Title: rlmL (Ribosomal RNA large subunit methyltransferase K/L), Pseudomonas putida [Q88L39]

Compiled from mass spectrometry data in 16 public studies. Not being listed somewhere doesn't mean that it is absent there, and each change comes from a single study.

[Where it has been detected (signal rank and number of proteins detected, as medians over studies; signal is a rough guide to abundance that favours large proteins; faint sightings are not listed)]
cultured cells — rank 760 of 2000 (15 studies, middle half 620 to 920)

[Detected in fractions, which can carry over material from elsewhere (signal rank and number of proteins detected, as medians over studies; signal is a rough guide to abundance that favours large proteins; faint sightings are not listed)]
cultured cells, membranes — rank 500 of 2400 (1 study)

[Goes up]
Pseudomonas putida KT2440 engineered strain 2595 | 48 h vs 8 h in deepwell plates | 1.5-fold (n=3)

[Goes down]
Pseudomonas putida KT2440 CRISPRi strains engineered for isoprenol production | CRISPRi PP_0368+PP_0528+PP_0812 vs control strain | 1.7-fold (n=3)
Pseudomonas putida KT2440 CRISPRi strains engineered for isoprenol production | CRISPRi PP_0812+PP_0815+PP_4189 vs control strain | 1.6-fold (n=3)
Pseudomonas putida KT2440 CRISPRi strains engineered for isoprenol production | CRISPRi PP_0814+PP_0815+PP_1506 vs control strain | 1.6-fold (n=3)
Pseudomonas putida KT2440 cells in early exponential growth | 0.2 mM NaF vs no NaF in crcB deletion | 1.6-fold (n=3)